## mocs3 Adenylyltransferase and sulfurtransferase MOCS3, Danio rerio [Q8AWD2]

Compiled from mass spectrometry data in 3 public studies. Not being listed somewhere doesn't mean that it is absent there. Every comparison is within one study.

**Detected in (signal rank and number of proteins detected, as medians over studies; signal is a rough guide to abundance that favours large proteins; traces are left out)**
* sperm: no. 2600 of 4700 (1 study)
* larval trunk: no. 3900 of 6800 (1 study)
* embryo: no. 5100 of 7700 (1 study)